**Insulin-stimulated versus basal phosphorylation in epitrochlearis muscle of aged ad libitum-fed male rats**

Epitrochlearis muscles from 22-month-old male rats fed ad libitum were removed and incubated ex vivo with or without insulin, then phosphopeptides were enriched and quantified. Insulin binds its receptor and activates PI3K and AKT, which phosphorylate targets that drive glucose uptake through GLUT4 translocation and that control mTORC1 growth signalling.

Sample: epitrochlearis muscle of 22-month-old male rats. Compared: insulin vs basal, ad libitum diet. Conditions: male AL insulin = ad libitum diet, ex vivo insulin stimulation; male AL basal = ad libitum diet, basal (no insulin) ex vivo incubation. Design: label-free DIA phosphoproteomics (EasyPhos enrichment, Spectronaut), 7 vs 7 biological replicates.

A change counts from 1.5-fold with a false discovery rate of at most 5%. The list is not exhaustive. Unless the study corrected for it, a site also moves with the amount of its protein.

Of 6468 phosphorylation sites tested, 5 were higher and none lower in “male AL insulin” than in “male AL basal”.

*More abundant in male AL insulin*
gene	residue	protein id	protein	fold change	q
Akt1s1	T247	D3ZH75	AKT1 substrate 1	4.3-fold	0.008
Tbc1d4	S579	D3ZGN0	TBC1 domain family member 4	2.9-fold	0.01
Tbc1d4	S578	D3ZGN0	TBC1 domain family member 4	2.8-fold	0.02
Tsc2	S939	P49816	Tuberin	2.5-fold	0.004
Tbc1d4	S350	D3ZGN0	TBC1 domain family member 4	1.7-fold	0.05

Every site that passed the test is a known AKT target: PRAS40 (Akt1s1) T247, three sites on the Rab-GAP TBC1D4 (AS160), which gates GLUT4 translocation, and tuberin (Tsc2) S939 upstream of mTORC1. The two adjacent TBC1D4 sites S578 and S579 likely come from the same peptide, so the exact phosphorylated residue may not be fully resolved.